== Orotidine 5'-phosphate decarboxylase (pyr-4), Neurospora crassa ==

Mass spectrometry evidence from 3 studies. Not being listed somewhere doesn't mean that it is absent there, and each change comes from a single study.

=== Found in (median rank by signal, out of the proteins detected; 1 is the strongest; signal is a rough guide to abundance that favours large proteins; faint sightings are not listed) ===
* mycelium; no. 200 of 3600 (1 study)
* cultured cells; no. 390 of 3200 (2 studies, 280 to 500)
* conidia; no. 490 of 3600 (1 study)